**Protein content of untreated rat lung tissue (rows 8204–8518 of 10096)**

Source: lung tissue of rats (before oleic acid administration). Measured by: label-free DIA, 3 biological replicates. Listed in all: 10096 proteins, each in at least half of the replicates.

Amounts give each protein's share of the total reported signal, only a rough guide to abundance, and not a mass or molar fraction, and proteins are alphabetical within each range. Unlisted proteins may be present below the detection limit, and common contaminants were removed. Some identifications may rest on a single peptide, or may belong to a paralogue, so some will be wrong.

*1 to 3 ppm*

| gene name | description |
| --- | --- |
| 2700097O09Rikl | Similar to RIKEN cDNA 2700097O09 |
| AABR07034730.3 | Ig-like domain-containing protein |
| Aatf | Protein AATF |
| Abca7 | ATP-binding cassette sub-family A member 7 |
| Abhd3 | Abhydrolase domain containing 3, phospholipase |
| Acot3 | Acyl-CoA thioesterase 3 |
| Actmap | Actin maturation protease |
| Adcy6 | Adenylate cyclase type 6 |
| Aff1 | ALF transcription elongation factor 1 |
| Aff3 | ALF transcription elongation factor 3 |
| Agtpbp1 | Cytosolic carboxypeptidase 1 |
| Ak8 | Adenylate kinase 8 |
| Alas1 | 5-aminolevulinate synthase, non-specific, mitochondrial |
| Aldh1b1 | Aldehyde dehydrogenase X, mitochondrial |
| Amy2 | Pancreatic alpha-amylase |
| Anxa10 | Annexin A10 |
| Aoah | Acyloxyacyl hydrolase |
| Aplf | Aprataxin and PNKP like factor |
| Apol9a | Apolipoprotein L 9a |
| Arg2 | Arginase-2, mitochondrial |
| Arid3a | AT-rich interactive domain-containing protein 3 |
| Arl13b | ADP-ribosylation factor like GTPase 13B |
| Arl5b | ADP-ribosylation factor like GTPase 5B |
| Armcx2 | Armadillo repeat containing, X-linked 2 |
| Asb6 | Ankyrin repeat and SOCS box-containing 6 |
| Atp8b2 | Phospholipid-transporting ATPase |
| Brms1l | BRMS1 like transcriptional repressor |
| Btbd9 | BTB/POZ domain-containing protein 9 |
| Bud23 | BUD23, rRNA methyltransferase and ribosome maturation factor |
| C5h1orf87 | Similar to human chromosome 1 open reading frame 87 |
| Castor2 | Cytosolic arginine sensor for mTORC1 subunit 2 |
| Ccdc126 | Coiled-coil domain containing 126 |
| Ccnc | Cyclin-C |
| Ccser2 | Coiled-coil serine-rich protein 2 |
| Cd99l2 | CD99 antigen-like protein 2 |
| Cdan1 | Codanin 1 |
| Cdk18 | Cyclin-dependent kinase 18 |
| Cebpz | CCAAT/enhancer binding protein zeta |
| Cep112 | Centrosomal protein 112 |
| Cfap144 | Cilia and flagella associated protein 144 |
| Cfap43 | Cilia- and flagella-associated protein 43 |
| Cfap70 | Cilia and flagella associated protein 70 |
| Chd7 | DNA helicase |
| Chlsn | Cholesin |
| Chpf2 | Hexosyltransferase |
| Chst2 | Sulfotransferase |
| Clasrp | CLK4-associating serine/arginine rich protein |
| Clec7a | C-type lectin domain containing 7A |
| Clk2 | dual-specificity kinase |
| Clp1 | Polyribonucleotide 5'-hydroxyl-kinase Clp1 |
| Cnksr1 | Connector enhancer of kinase suppressor of Ras 1 |
| Cnot6 | CCR4-NOT transcription complex subunit 6 |
| Crabp1 | Cellular retinoic acid-binding protein 1 |
| Csf1 | Macrophage colony-stimulating factor 1 |
| Cyp26b1 | Cytochrome P450 26B1 |
| Cyp4f3 | Cytochrome P450 4F3 |
| Ddx10 | ATP-dependent RNA helicase |
| Ddx59 | Probable ATP-dependent RNA helicase DDX59 |
| Dgcr8 | DGCR8 microprocessor complex subunit |
| Dgkq | Diacylglycerol kinase theta |
| Dlg5 | Discs large MAGUK scaffold protein 5 |
| Dnajc15 | DnaJ heat shock protein family (Hsp40) member C15 |
| Dnajc16 | DnaJ homolog subfamily C member 16 |
| Dok2 | Docking protein 2 |
| Drc12 | Dynein regulatory complex protein 12 |
| Drc7 | Dynein regulatory complex subunit 7 |
| Dsc2 | Desmocollin 2 |
| Efcc1 | EF-hand and coiled-coil domain containing 1 |
| Egfl6 | EGF-like-domain, multiple 6 |
| ENSRNOG00000064147 | Histidine--tRNA ligase, cytoplasmic |
| ENSRNOG00000066072 | Ig-like domain-containing protein |
| ENSRNOG00000068776 | Annexin |
| Ext1 | Exostosin glycosyltransferase 1 |
| Fam118a | Family with sequence similarity 118, member A |
| Fam184a | Family with sequence similarity 184, member A |
| Fam204a | Family with sequence similarity 204, member A |
| Fam3b | FAM3 metabolism regulating signaling molecule B |
| Fbp1 | Fructose-1,6-bisphosphatase 1 |
| Fbxo36 | F-box protein 36 |
| Fem1b | Protein fem-1 homolog B |
| Fgd6 | FYVE, RhoGEF and PH domain containing 6 |
| Fkrp | Ribitol-5-phosphate transferase |
| Flywch2 | FLYWCH family member 2 |
| Fndc1 | Fibronectin type III domain-containing protein 1 |
| Fnip1 | Folliculin interacting protein 1 |
| Folh1 | Glutamate carboxypeptidase 2 |
| Fras1 | Fraser extracellular matrix complex subunit 1 |
| Frs2 | Fibroblast growth factor receptor substrate 2 |
| Fst | Follistatin |
| Fxyd5 | FXYD domain-containing ion transport regulator 5 |
| Gabarap | Gamma-aminobutyric acid receptor-associated protein |
| Galc | Galactocerebrosidase |
| Gask1b | Golgi-associated kinase 1B |
| Gcat | Glycine C-acetyltransferase |
| Glb1l | Galactosidase, beta 1-like |
| Gna14 | G protein subunit alpha 14 |
| Gpd1l2 | Glycerol-3-phosphate dehydrogenase |
| Gps2 | G protein pathway suppressor 2 |
| Grap | GRB2-related adaptor protein |
| Grhl2 | Grainyhead-like transcription factor 2 |
| Hbp1 | HMG box-containing protein 1 |
| Hes1 | Transcription factor HES-1 |
| Hic1 | HIC ZBTB transcriptional repressor 1 |
| Hmg20b | High mobility group 20 B |
| Hmgcr | 3-hydroxy-3-methylglutaryl-coenzyme A reductase |
| Hs6st1 | Heparan-sulfate 6-O-sulfotransferase |
| Icam4 | Intercellular adhesion molecule 4, Landsteiner-Wiener blood group |
| Igsf8 | Immunoglobulin superfamily, member 8 |
| Il13ra1 | Interleukin 13 receptor subunit alpha 1 |
| Ino80e | INO80 complex subunit E |
| Irak3 | Interleukin-1 receptor-associated kinase 3 |
| Irx2 | Iroquois homeobox 2 |
| Isoc2 | Isochorismatase domain-containing protein 2 |
| Jade2 | Jade family PHD finger 2 |
| Jmjd8 | JmjC domain-containing protein 8 |
| Jun | Transcription factor Jun |
| Kansl2 | KAT8 regulatory NSL complex subunit 2 |
| Kat2b | Histone acetyltransferase |
| Kat7 | Histone acetyltransferase KAT7 |
| Katna1 | Katanin p60 ATPase-containing subunit A1 |
| Kbtbd4 | Kelch repeat and BTB domain containing 4 |
| Kbtbd7 | Kelch repeat and BTB domain containing 7 |
| Kcnb1 | Potassium voltage-gated channel subfamily B member 1 |
| Kctd3 | Potassium channel tetramerization domain containing 3 |
| Kctd9 | Potassium channel tetramerization domain containing 9 |
| Kdm4b | [histone H3]-trimethyl-L-lysine(9) demethylase |
| Kif20a | Kinesin-like protein |
| Klf4 | KLF transcription factor 4 |
| Klf5 | KLF transcription factor 5 |
| Kmt2a | Histone-lysine N-methyltransferase |
| Leng9 | Leukocyte receptor cluster member 9 |
| Lias | Lipoyl synthase, mitochondrial |
| Llph | Protein LLP homolog |
| Lmbrd1 | Lysosomal cobalamin transport escort protein LMBD1 |
| Lrig2 | Leucine-rich repeats and immunoglobulin-like domains 2 |
| Lrrc49 | Leucine rich repeat containing 49 |
| Lsm10 | LSM10, U7 small nuclear RNA associated |
| Mapkbp1 | Mitogen activated protein kinase binding protein 1 |
| Marf1 | Meiosis regulator and mRNA stability factor 1 |
| Mark4 | non-specific serine/threonine protein kinase |
| Mast3 | non-specific serine/threonine protein kinase |
| Maz | Myc-associated zinc finger protein |
| Mbip | MAP3K12 binding inhibitory protein 1 |
| Mbtps1 | Membrane-bound transcription factor site-1 protease |
| Mcub | Calcium uniporter regulatory subunit MCUb |
| Mdm1 | Nuclear protein MDM1 |
| Med13l | Mediator of RNA polymerase II transcription subunit 13 |
| Megf9 | Multiple EGF-like-domains 9 |
| Mfsd12 | Major facilitator superfamily domain containing 12 |
| Mlip | Muscular LMNA-interacting protein |
| Mpnd | MPN domain containing |
| Mrpl14 | Large ribosomal subunit protein uL14m |
| Mrpl3 | Large ribosomal subunit protein uL3m |
| Mrpl51 | Large ribosomal subunit protein mL51 |
| Mt-atp6 | ATP synthase F(0) complex subunit a |
| Mtarc1 | Mitochondrial amidoxime reducing component 1 |
| Mtg1 | Mitochondrial GTPase 1 |
| Mto1 | Protein MTO1 homolog, mitochondrial |
| Mtrfr | Mitochondrial translation release factor in rescue |
| Nacc2 | Nucleus accumbens-associated protein 2 |
| Naip6 | NLR family, apoptosis inhibitory protein 6 |
| Ncapd3 | Condensin-2 complex subunit D3 |
| Ncbp2as2 | NCBP2 antisense 2 (head to head) |
| Nckap5l | NCK-associated protein 5-like |
| Ncs1 | Neuronal calcium sensor 1 |
| Nectin4 | Nectin cell adhesion molecule 4 |
| Nek6 | Serine/threonine-protein kinase Nek6 |
| Nell1 | Protein kinase C-binding protein NELL1 |
| Ngdn | Neuroguidin |
| Nin | Ninein |
| Nol11 | Nucleolar protein 11 |
| Nprl2 | NPR2-like, GATOR1 complex subunit |
| Nprl3 | GATOR complex protein NPRL3 |
| Nrde2 | NRDE-2, necessary for RNA interference, domain containing |
| Ns5atp4-ps3 | NS5A transactivated protein 4, pseudogene 3 |
| Nsrp1 | Nuclear speckle splicing regulatory protein 1 |
| Nsun6 | NOP2/Sun RNA methyltransferase 6 |
| Nudt15 | Nudix hydrolase 15 |
| Nudt22 | Uridine diphosphate glucose pyrophosphatase NUDT22 |
| Nvl | Nuclear VCP-like |
| Paip2b | Poly(A) binding protein interacting protein 2B |
| Panx1 | Pannexin-1 |
| Papln | Papilin, proteoglycan-like sulfated glycoprotein |
| Paxip1 | PAX-interacting protein 1 |
| Pcgf6 | Polycomb group RING finger protein 6 |
| Pcsk6 | Proprotein convertase subtilisin/kexin type 6 |
| Pdp2 | [Pyruvate dehydrogenase [acetyl-transferring]]-phosphatase 2, mitochondrial |
| Peli1 | E3 ubiquitin-protein ligase pellino homolog |
| Pex10 | RING-type E3 ubiquitin transferase |
| Phf11l | PHD finger protein 11-like |
| Phf20l1 | PHD finger protein 20-like protein 1 |
| Phf21a | PHD finger protein 21A |
| Phf23 | PHD finger protein 23 |
| Phyhd1 | Phytanoyl-CoA dioxygenase domain-containing protein 1 |
| Pias4 | Protein inhibitor of activated STAT, 4 |
| Pilra | Paired immunoglobin-like type 2 receptor alpha |
| Plcl2 | Phosphoinositide phospholipase C |
| Plet1 | Placenta-expressed transcript 1 protein |
| Plpp2 | Phospholipid phosphatase 2 |
| Pm20d2 | Xaa-Arg dipeptidase |
| Pola1 | DNA polymerase alpha catalytic subunit |
| Polg | DNA polymerase subunit gamma-1 |
| Polr3d | RNA polymerase III subunit D |
| Polr3h | DNA-directed RNA polymerase subunit |
| Pomgnt2 | Protein O-linked-mannose beta-1,4-N-acetylglucosaminyltransferase 2 |
| Pomt1 | Protein O-mannosyl-transferase 1 |
| Pomt2 | Dolichyl-phosphate-mannose--protein mannosyltransferase |
| Ppp1r3f | Protein phosphatase 1, regulatory subunit 3F |
| Prdm2 | PR domain zinc finger protein 2 |
| Prmt6 | Protein arginine N-methyltransferase 6 |
| Prr5l | Proline-rich protein 5-like |
| Prxl2c | Peroxiredoxin like 2C |
| Ptpn4 | Tyrosine-protein phosphatase non-receptor type |
| Ptrh1 | peptidyl-tRNA hydrolase |
| Q62713 | Neutrophil antibiotic peptide NP-3A |
| Q66H24 | Uncharacterized protein C9orf40 homolog |
| Rab17 | RAB17, member RAS oncogene family |
| Rab3d | GTP-binding protein Rab-3D |
| Rab40c | Rab40c, member RAS oncogene family |
| Ralgdsl1 | Ral guanine nucleotide dissociation stimulator,-like 1 |
| Ralgps2 | Ral GEF with PH domain and SH3 binding motif 2 |
| Reep1 | Receptor expression-enhancing protein |
| Reep6 | Receptor expression-enhancing protein 6 |
| Relb | RELB proto-oncogene, NF-kB subunit |
| Repin1 | DNA-binding protein REPIN1 |
| Rfxank | Regulatory factor X-associated ankyrin-containing protein |
| Ripk4 | Receptor-interacting serine-threonine kinase 4 |
| Rnf11 | Ring finger protein 11 |
| Rnf13 | E3 ubiquitin-protein ligase RNF13 |
| Rpf1 | Ribosome production factor 1 |
| Rrp1b | Ribosomal RNA processing 1B |
| RT1-T24-4 | Histocompatibility 2, T region locus 24 |
| Samd4a | Protein Smaug homolog 1 |
| Scap | Sterol regulatory element-binding protein cleavage-activating protein |
| Scnn1a | Epithelial sodium channel subunit alpha |
| Sdccag8 | SHH signaling and ciliogenesis regulator SDCCAG8 |
| Sdhaf2 | Succinate dehydrogenase assembly factor 2, mitochondrial |
| Sgf29 | SAGA-associated factor 29 |
| Sh3bp2 | SH3-domain binding protein 2 |
| Sh3bp5l | SH3 domain-binding protein 5 |
| Sh3tc2 | SH3 domain and tetratricopeptide repeats 2 |
| Slc19a1 | Reduced folate transporter |
| Slc22a3 | Solute carrier family 22 member 3 |
| Slc25a29 | Mitochondrial basic amino acids transporter |
| Slc25a45 | Solute carrier family 25, member 45 |
| Slc35b3 | Adenosine 3'-phospho 5'-phosphosulfate transporter 2 |
| Slc39a6 | Zinc transporter ZIP6 |
| Slc44a3 | Choline transporter-like protein 3 |
| Slc5a1 | Sodium/glucose cotransporter 1 |
| Slc7a1 | High affinity cationic amino acid transporter 1 |
| Slc7a8 | Large neutral amino acids transporter small subunit 2 |
| Slco1a5 | Solute carrier organic anion transporter family member 1A5 |
| Smim14 | Small integral membrane protein 14 |
| Smyd3 | [histone H3]-lysine(4) N-trimethyltransferase |
| Sned1 | Sushi, nidogen and EGF-like domain-containing protein 1 |
| Snx16 | Sorting nexin-16 |
| Spice1 | Spindle and centriole-associated protein 1 |
| Spin1 | Spindlin-1 |
| Spry1 | Protein sprouty homolog 1 |
| Spry2 | Protein sprouty homolog 2 |
| Srf | Serum response factor |
| Srp19 | Signal recognition particle 19 kDa protein |
| Ssh2 | protein-serine/threonine phosphatase |
| Stk11 | Serine/threonine-protein kinase STK11 |
| Strada | STE20-related kinase adapter protein alpha |
| Tafazzin | Tafazzin family protein |
| Tal1 | TAL bHLH transcription factor 1, erythroid differentiation factor |
| Tasp1 | Taspase 1 |
| Tbc1d14 | TBC1 domain family member 14 |
| Tbc1d25 | TBC1 domain family, member 25 |
| Tbc1d7 | TBC1 domain family member 7 |
| Tceal8 | Transcription elongation factor A protein-like 8 |
| Tctn3 | Tectonic family member 3 |
| Tekt4 | Tektin-4 |
| Terf1 | Telomeric repeat-binding factor |
| Thap12 | THAP domain containing 12 |
| Timeless | Protein timeless homolog |
| Tinf2 | TERF1 (TRF1)-interacting nuclear factor 2 |
| Tlcd4 | TLC domain containing 4 |
| Tm7sf2 | Transmembrane 7 superfamily member 2 |
| Tmem135 | Transmembrane protein 135 |
| Tmem17 | Transmembrane protein 17 |
| Tmem192 | Transmembrane protein 192 |
| Tnip1 | TNFAIP3 interacting protein 1 |
| Tnks | Poly [ADP-ribose] polymerase |
| Tprn | Taperin |
| Trim11 | E3 ubiquitin-protein ligase TRIM11 |
| Trim62 | Tripartite motif-containing 62 |
| Trim65 | Tripartite motif-containing 65 |
| Trpc6 | Transient receptor potential cation channel, subfamily C, member 6 |
| Trpm6 | non-specific serine/threonine protein kinase |
| Tsen2 | tRNA-splicing endonuclease subunit Sen2 |
| Tspan3 | Tetraspanin |
| Tstd3 | Thiosulfate sulfurtransferase like domain containing 3 |
| Ttc33 | Tetratricopeptide repeat domain 33 |
| Tti1 | TELO2 interacting protein 1 |
| Ttyh2 | Protein tweety homolog |
| Ubash3a | Ubiquitin associated and SH3 domain containing, A |
| Ulk2 | non-specific serine/threonine protein kinase |
| Uqcrq | Cytochrome b-c1 complex subunit 8 |
| Urb2 | URB2 ribosome biogenesis homolog |
| Usp38 | ubiquitinyl hydrolase 1 |
| Uvssa | UV-stimulated scaffold protein A |
| Vat1l | Vesicle amine transport 1-like |
| Vezf1 | Vascular endothelial zinc finger 1 |
| Vezt | Vezatin |
| Wwp1 | HECT-type E3 ubiquitin transferase |
| Xirp1 | Xin actin-binding repeat containing 1 |
| Yif1a | Protein YIF1 |
| Zbed6 | Zinc finger, BED-type containing 6 |
| Zbtb2 | Zinc finger and BTB domain containing 2 |
| Zfp516 | Zinc finger protein 516 |
| Zfp524 | Zinc finger protein 524 |
| Zfp771 | Zinc finger protein 771 |
| Zwint | Outer kinetochore KNL1 complex subunit ZWINT |